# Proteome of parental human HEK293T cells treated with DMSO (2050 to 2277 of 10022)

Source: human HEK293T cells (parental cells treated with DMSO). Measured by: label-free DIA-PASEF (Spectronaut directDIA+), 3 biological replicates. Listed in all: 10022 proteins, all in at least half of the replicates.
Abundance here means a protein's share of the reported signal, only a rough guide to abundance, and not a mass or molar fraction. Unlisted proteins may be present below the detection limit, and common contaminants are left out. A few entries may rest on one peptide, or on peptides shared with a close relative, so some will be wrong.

Nuclear pore glycoprotein p62 (NUP62) | 83 ppm
Ragulator complex protein LAMTOR3 (LAMTOR3) | 83 ppm
Small ribosomal subunit protein mS31 (MRPS31) | 83 ppm
Endoplasmic reticulum-Golgi intermediate compartment protein 1 (ERGIC1) | 83 ppm
Cohesin subunit SA-2 (STAG2) | 83 ppm
Neurochondrin (NCDN) | 83 ppm
High affinity cationic amino acid transporter 1 (SLC7A1) | 83 ppm
Ubiquitin-like protein 4A (UBL4A) | 83 ppm
Guanine nucleotide exchange factor MSS4 (RABIF) | 83 ppm
Actin-histidine N-methyltransferase (SETD3) | 83 ppm
Choline-phosphate cytidylyltransferase A (PCYT1A) | 83 ppm
CXXC motif containing zinc binding protein (CZIB) | 83 ppm
Signal transducing adapter molecule 1 (STAM) | 83 ppm
Porphobilinogen deaminase (HMBS) | 82 ppm
E3 ubiquitin-protein ligase RING2 (RNF2) | 82 ppm
Ras-related protein Rab-3D (RAB3D) | 82 ppm
14 kDa phosphohistidine phosphatase (PHPT1) | 82 ppm
2-oxoglutarate dehydrogenase complex component E1 (OGDH) | 82 ppm
Phosphatidylinositol-binding clathrin assembly protein (PICALM) | 82 ppm
Transmembrane emp24 domain-containing protein 7 (TMED7) | 82 ppm
Large ribosomal subunit protein uL1m (MRPL1) | 82 ppm
Glutathione S-transferase 3, mitochondrial (MGST3) | 82 ppm
Large ribosomal subunit protein eL37 (RPL37) | 82 ppm
Methionine synthase (MTR) | 82 ppm
Ubiquitin carboxyl-terminal hydrolase 15 (USP15) | 82 ppm
Protein lin-28 homolog B (LIN28B) | 82 ppm
DNA-directed RNA polymerase I subunit RPA2 (POLR1B) | 82 ppm
Pseudouridylate synthase 7 homolog (PUS7) | 82 ppm
ADP-ribosylation factor GTPase-activating protein 2 (ARFGAP2) | 82 ppm
RNA helicase aquarius (AQR) | 82 ppm
Endoplasmic reticulum membrane protein complex subunit 7 (EMC7) | 82 ppm
Methyl-CpG-binding domain protein 3 (MBD3) | 82 ppm
60S ribosomal export protein NMD3 (NMD3) | 81 ppm
Kinesin light chain 1 (KLC1) | 81 ppm
Symplekin (SYMPK) | 81 ppm
Testis-expressed protein 10 (TEX10) | 81 ppm
AP-1 complex subunit sigma-1A (AP1S1) | 81 ppm
Putative ATP-dependent RNA helicase DHX57 (DHX57) | 81 ppm
FAST kinase domain-containing protein 4 (TBRG4) | 81 ppm
Scaffold protein ILK (ILK) | 81 ppm
Nucleolar protein 56 (NOP56) | 81 ppm
Ras-related protein Rab-11B (RAB11B) | 81 ppm
Kanadaptin (SLC4A1AP) | 81 ppm
Acyl-CoA-binding protein (DBI) | 81 ppm
Sorting nexin-9 (SNX9) | 81 ppm
RNA-binding protein 27 (RBM27) | 81 ppm
DCN1-like protein 1 (DCUN1D1) | 81 ppm
Kinesin light chain 4 (KLC4) | 81 ppm
V-type proton ATPase subunit C 1 (ATP6V1C1) | 81 ppm
Transcription factor AP-4 (TFAP4) | 81 ppm
pre-rRNA 2'-O-ribose RNA methyltransferase FTSJ3 (FTSJ3) | 81 ppm
RPA-related protein RADX (RADX) | 80 ppm
Carboxypeptidase D (CPD) | 80 ppm
Large ribosomal subunit protein bL28m (MRPL28) | 80 ppm
Negative elongation factor C/D (NELFCD) | 80 ppm
SURP and G-patch domain-containing protein 2 (SUGP2) | 80 ppm
Probable ATP-dependent RNA helicase DDX49 (DDX49) | 80 ppm
Nuclear pore complex protein Nup88 (NUP88) | 80 ppm
NFU1 iron-sulfur cluster scaffold homolog, mitochondrial (NFU1) | 80 ppm
Serine/threonine-protein phosphatase 2A catalytic subunit alpha isoform (PPP2CA) | 80 ppm
Enoyl-CoA delta isomerase 2 (ECI2) | 80 ppm
Serine/threonine-protein phosphatase 6 regulatory subunit 3 (PPP6R3) | 80 ppm
La-related protein 7 (LARP7) | 80 ppm
Bromodomain-containing protein 4 (BRD4) | 80 ppm
DENN domain-containing protein 2A (DENND2A) | 80 ppm
Centrosome-associated protein ALMS1 (ALMS1) | 80 ppm
THO complex subunit 6 (THOC6) | 80 ppm
Zinc finger CCCH-type antiviral protein 1-like (ZC3HAV1L) | 79 ppm
Cytochrome b5 (CYB5A) | 79 ppm
Leucine-rich repeat serine/threonine-protein kinase 1 (LRRK1) | 79 ppm
Synaptophysin-like protein 1 (SYPL1) | 79 ppm
U6 snRNA-associated Sm-like protein LSm3 (LSM3) | 79 ppm
Thyroid receptor-interacting protein 6 (TRIP6) | 79 ppm
Testin (TES) | 79 ppm
Cyclin-dependent kinase 11B (CDK11B) | 79 ppm
Fragile X messenger ribonucleoprotein 1 (FMR1) | 79 ppm
AP-3 complex subunit sigma-1 (AP3S1) | 79 ppm
PIH1 domain-containing protein 1 (PIH1D1) | 79 ppm
Ataxin-2 (ATXN2) | 79 ppm
Vitamin K epoxide reductase complex subunit 1-like protein 1 (VKORC1L1) | 79 ppm
Crooked neck-like protein 1 (CRNKL1) | 79 ppm
Ubiquitin-conjugating enzyme E2 Q1 (UBE2Q1) | 79 ppm
Histone PARylation factor 1 (HPF1) | 78 ppm
Pyridoxal phosphate homeostasis protein (PLPBP) | 78 ppm
Tropomodulin-3 (TMOD3) | 78 ppm
Zinc finger protein 593 (ZNF593) | 78 ppm
Cysteine protease ATG4B (ATG4B) | 78 ppm
TP53-binding protein 1 (TP53BP1) | 78 ppm
Coxsackievirus and adenovirus receptor (CXADR) | 78 ppm
Calcium/calmodulin-dependent protein kinase type II subunit delta (CAMK2D) | 78 ppm
Immunoglobulin-binding protein 1 (IGBP1) | 78 ppm
NADH dehydrogenase [ubiquinone] 1 beta subcomplex subunit 3 (NDUFB3) | 78 ppm
E3 ubiquitin-protein ligase TRIP12 (TRIP12) | 78 ppm
Eukaryotic translation initiation factor 2D (EIF2D) | 78 ppm
CCAAT/enhancer-binding protein zeta (CEBPZ) | 78 ppm
Pyruvate dehydrogenase protein X component, mitochondrial (PDHX) | 78 ppm
Small subunit processome component 20 homolog (UTP20) | 78 ppm
Pyridoxine-5'-phosphate oxidase (PNPO) | 78 ppm
Palmitoyl-protein thioesterase 1 (PPT1) | 77 ppm
Short/branched chain specific acyl-CoA dehydrogenase, mitochondrial (ACADSB) | 77 ppm
Cleavage stimulation factor subunit 1 (CSTF1) | 77 ppm
Ras-related protein Rap-2c (RAP2C) | 77 ppm
DCC-interacting protein 13-alpha (APPL1) | 77 ppm
CDP-diacylglycerol--inositol 3-phosphatidyltransferase (CDIPT) | 77 ppm
Large ribosomal subunit protein uL24m (MRPL24) | 77 ppm
General transcription factor 3C polypeptide 4 (GTF3C4) | 77 ppm
Cadherin-2 (CDH2) | 77 ppm
Proteasomal ATPase-associated factor 1 (PAAF1) | 77 ppm
Protein BUD31 homolog (BUD31) | 77 ppm
Protein Niban 2 (NIBAN2) | 77 ppm
3-ketoacyl-CoA thiolase, mitochondrial (ACAA2) | 77 ppm
Periodic tryptophan protein 2 homolog (PWP2) | 77 ppm
Chromatin accessibility complex protein 1 (CHRAC1) | 77 ppm
Importin subunit alpha-5 (KPNA1) | 77 ppm
Protein polybromo-1 (PBRM1) | 77 ppm
Small ribosomal subunit protein uS5m (MRPS5) | 77 ppm
Oligoribonuclease, mitochondrial (REXO2) | 77 ppm
UBX domain-containing protein 7 (UBXN7) | 77 ppm
Bromodomain adjacent to zinc finger domain protein 1A (BAZ1A) | 76 ppm
Ribosomal RNA processing protein 1 homolog A (RRP1) | 76 ppm
Protein PRRC1 (PRRC1) | 76 ppm
Protein 4.1 (EPB41) | 76 ppm
Ceramide synthase 2 (CERS2) | 76 ppm
Charged multivesicular body protein 1a (CHMP1A) | 76 ppm
SWI/SNF-related matrix-associated actin-dependent regulator of chromatin subfamily B member 1 (SMARCB1) | 76 ppm
Nucleolar protein 14 (NOP14) | 76 ppm
Protein mago nashi homolog 2 (MAGOHB) | 76 ppm
DNA-binding protein inhibitor ID-1 (ID1) | 76 ppm
Centromere/kinetochore protein zw10 homolog (ZW10) | 76 ppm
Constitutive coactivator of PPAR-gamma-like protein 1 (FAM120A) | 76 ppm
Solute carrier family 12 member 2 (SLC12A2) | 76 ppm
Probable ATP-dependent RNA helicase DHX37 (DHX37) | 76 ppm
Catalase (CAT) | 76 ppm
Syntaxin-7 (STX7) | 76 ppm
tRNA (guanine(26)-N(2))-dimethyltransferase (TRMT1) | 76 ppm
Mitogen-activated protein kinase 3 (MAPK3) | 76 ppm
Poly(A)-specific ribonuclease PARN (PARN) | 76 ppm
Peptidyl-prolyl cis-trans isomerase G (PPIG) | 76 ppm
28S rRNA (cytosine-C(5))-methyltransferase (NSUN5) | 76 ppm
Coiled-coil domain-containing protein 6 (CCDC6) | 76 ppm
Mitochondrial antiviral-signaling protein (MAVS) | 76 ppm
Pre-mRNA-splicing factor CWC22 homolog (CWC22) | 76 ppm
DDRGK domain-containing protein 1 (DDRGK1) | 76 ppm
Sigma non-opioid intracellular receptor 1 (SIGMAR1) | 76 ppm
F-box only protein 22 (FBXO22) | 76 ppm
Unhealthy ribosome biogenesis protein 2 homolog (URB2) | 76 ppm
Peptidyl-prolyl cis-trans isomerase C (PPIC) | 76 ppm
Transcription elongation factor A protein-like 4 (TCEAL4) | 76 ppm
Bifunctional arginine demethylase and lysyl-hydroxylase JMJD6 (JMJD6) | 75 ppm
DNA repair protein XRCC1 (XRCC1) | 75 ppm
Melanoma-associated antigen D1 (MAGED1) | 75 ppm
ATP synthase F(0) complex subunit e, mitochondrial (ATP5ME) | 75 ppm
Aurora kinase B (AURKB) | 75 ppm
Cyclin-K (CCNK) | 75 ppm
Acyl-coenzyme A thioesterase 13 (ACOT13) | 75 ppm
Thiopurine S-methyltransferase (TPMT) | 75 ppm
Guanine nucleotide-binding protein-like 1 (GNL1) | 75 ppm
Nucleoporin NUP188 (NUP188) | 75 ppm
Peptidyl-prolyl cis-trans isomerase E (PPIE) | 75 ppm
E3 ubiquitin-protein ligase Midline-1 (MID1) | 75 ppm
Helicase-like transcription factor (HLTF) | 75 ppm
Charged multivesicular body protein 2b (CHMP2B) | 75 ppm
FUN14 domain-containing protein 2 (FUNDC2) | 75 ppm
Microfibrillar-associated protein 1 (MFAP1) | 75 ppm
Nucleoporin SEH1 (SEH1L) | 75 ppm
Cyclin-dependent kinase 6 (CDK6) | 75 ppm
DnaJ homolog subfamily C member 11 (DNAJC11) | 75 ppm
TBC1 domain family member 13 (TBC1D13) | 75 ppm
Spermatid perinuclear RNA-binding protein (STRBP) | 75 ppm
RNA-binding protein Musashi homolog 1 (MSI1) | 74 ppm
Diablo IAP-binding mitochondrial protein (DIABLO) | 74 ppm
G-patch domain and KOW motifs-containing protein (GPKOW) | 74 ppm
BAG family molecular chaperone regulator 3 (BAG3) | 74 ppm
m7GpppX diphosphatase (DCPS) | 74 ppm
Atypical kinase COQ8A, mitochondrial (COQ8A) | 74 ppm
V-type proton ATPase subunit H (ATP6V1H) | 74 ppm
F-actin-capping protein subunit alpha-2 (CAPZA2) | 74 ppm
Uncharacterized protein C11orf98 (C11orf98) | 74 ppm
RNA-binding protein 28 (RBM28) | 74 ppm
RING-type E3 ubiquitin-protein ligase PPIL2 (PPIL2) | 74 ppm
Band 4.1-like protein 3 (EPB41L3) | 74 ppm
Synaptogyrin-1 (SYNGR1) | 74 ppm
Serine/threonine-protein kinase 3 (STK3) | 74 ppm
RNA polymerase-associated protein CTR9 homolog (CTR9) | 74 ppm
Keratin, type II cytoskeletal 8 (KRT8) | 74 ppm
SR-related and CTD-associated factor 8 (SCAF8) | 73 ppm
Beta-1,4-glucuronyltransferase 1 (B4GAT1) | 73 ppm
Stromal cell-derived factor 2-like protein 1 (SDF2L1) | 73 ppm
RNA-binding protein Musashi homolog 2 (MSI2) | 73 ppm
Protein FAM3C (FAM3C) | 73 ppm
Centrin-2 (CETN2) | 73 ppm
Peptidylprolyl isomerase domain and WD repeat-containing protein 1 (PPWD1) | 73 ppm
Protein AF-9 (MLLT3) | 73 ppm
ATP synthase F(0) complex subunit j, mitochondrial (ATP5MJ) | 73 ppm
Superkiller complex protein 3 (SKIC3) | 73 ppm
Peripheral plasma membrane protein CASK (CASK) | 73 ppm
NADH-cytochrome b5 reductase 1 (CYB5R1) | 73 ppm
Protein tyrosine phosphatase type IVA 2 (PTP4A2) | 73 ppm
Probable glutathione peroxidase 8 (GPX8) | 73 ppm
Ubiquitin-conjugating enzyme E2 D1 (UBE2D1/UBE2D4) | 73 ppm
Neudesin (NENF) | 73 ppm
RNA-binding protein 34 (RBM34) | 72 ppm
Leucine carboxyl methyltransferase 1 (LCMT1) | 72 ppm
Cytokine-like nuclear factor N-PAC (GLYR1) | 72 ppm
Oxysterol-binding protein-related protein 9 (OSBPL9) | 72 ppm
Protein FAM114A2 (FAM114A2) | 72 ppm
Zinc finger protein 24 (ZNF24) | 72 ppm
Zinc finger protein 428 (ZNF428) | 72 ppm
Serine/threonine-protein phosphatase 4 regulatory subunit 3A (PPP4R3A) | 72 ppm
Cytotoxic granule associated RNA binding protein TIA1 (TIA1) | 72 ppm
Fumarylacetoacetase (FAH) | 72 ppm
V-type proton ATPase subunit S1 (ATP6AP1) | 72 ppm
Large ribosomal subunit protein mL45 (MRPL45) | 72 ppm
Large ribosomal subunit protein uL14m (MRPL14) | 72 ppm
Eukaryotic initiation factor 4A-II (EIF4A2) | 72 ppm
Pseudouridylate synthase 1 homolog (PUS1) | 72 ppm
Inhibitor of nuclear factor kappa-B kinase-interacting protein (IKBIP) | 72 ppm
Mitogen-activated protein kinase 14 (MAPK14) | 72 ppm
Mitogen-activated protein kinase 12 (MAPK12) | 72 ppm
Small ribosomal subunit protein bS21m (MRPS21) | 72 ppm
RNA-binding protein 15 (RBM15) | 72 ppm
HLA class I histocompatibility antigen, B alpha chain (HLA-B) | 72 ppm
RWD domain-containing protein 1 (RWDD1) | 72 ppm
Glycogenin-1 (GYG1) | 72 ppm
CDGSH iron-sulfur domain-containing protein 1 (CISD1) | 72 ppm
WD repeat-containing protein 17 (WDR17) | 72 ppm
YTH domain-containing family protein 3 (YTHDF3) | 72 ppm
Epidermal growth factor receptor substrate 15 (EPS15) | 71 ppm